Title: TOMM22 Uncharacterized protein in Canis lupus [E2RKA9]

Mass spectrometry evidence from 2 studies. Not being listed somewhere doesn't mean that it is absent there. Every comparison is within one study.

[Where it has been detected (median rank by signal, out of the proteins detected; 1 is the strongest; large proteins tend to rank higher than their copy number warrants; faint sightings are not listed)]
* endothelial colony-forming cells | rank 1000 of 7200 (1 study)

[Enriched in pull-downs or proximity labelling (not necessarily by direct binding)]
* anti-GFP pull-downs from MDCK-C7 cells expressing tagged human claudins or GFP | claudin 14 pull-down vs GFP alone | 6.4x (n=4)
* anti-GFP pull-downs from MDCK-C7 cells expressing tagged human claudins or GFP | claudin 15 pull-down vs GFP alone | 3.8x (n=4)
* anti-GFP pull-downs from MDCK-C7 cells expressing tagged human claudins or GFP | claudin 18.2 pull-down vs GFP alone | 2x (n=4)
* anti-GFP pull-downs from MDCK-C7 cells expressing tagged human claudins or GFP | claudin 9 pull-down vs GFP alone | 3x (n=4)